**At1g09920 TRAF-type domain-containing protein in Arabidopsis thaliana**

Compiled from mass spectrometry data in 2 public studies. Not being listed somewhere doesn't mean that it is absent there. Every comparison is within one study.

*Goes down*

• carbon starvation vs control with carbon — Arabidopsis thaliana Col-0 plants — 1.6x (n=4)
• carbon starvation vs control with carbon, in atg8 nine-gene mutant — Arabidopsis thaliana plants — 1.7x (n=4)

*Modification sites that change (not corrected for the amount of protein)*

• K134 ubiquitination (K-ε-GG) (AT1G09920): dexamethasone (10 µM, 6 h, VND7 induction) vs mock, in VND7-VP16-GR line — 10-day-old Arabidopsis thaliana seedlings — quantified only in VND7 DEX (n=4)